# Proteus mirabilis rpsI Small ribosomal subunit protein uS9

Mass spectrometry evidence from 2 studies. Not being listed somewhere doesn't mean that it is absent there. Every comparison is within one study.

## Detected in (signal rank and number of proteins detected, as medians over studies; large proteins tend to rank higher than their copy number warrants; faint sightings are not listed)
  biofilm (Proteus mirabilis with Escherichia coli)  no. 58 of 5300 (1 study)
  biofilm (Proteus mirabilis with Escherichia coli with Enterococcus faecalis)  no. 68 of 5700 (1 study)
  biofilm (Proteus mirabilis with Enterococcus faecalis)  no. 79 of 5000 (1 study)
  cultured cells  no. 84 of 1700 (1 study)